**Sus scrofa MRPL14 (Large ribosomal subunit protein uL14m) [A0A287BMZ6]**

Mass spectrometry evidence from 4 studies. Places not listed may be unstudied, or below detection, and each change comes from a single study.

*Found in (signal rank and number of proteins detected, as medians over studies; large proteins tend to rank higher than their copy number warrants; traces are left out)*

- liver — #2400 of 5600 (1 study)
- pancreas — #3700 of 6500 (2 studies, 3600 to 3700)
- pancreatic ductal organoids — #4800 of 8300 (1 study)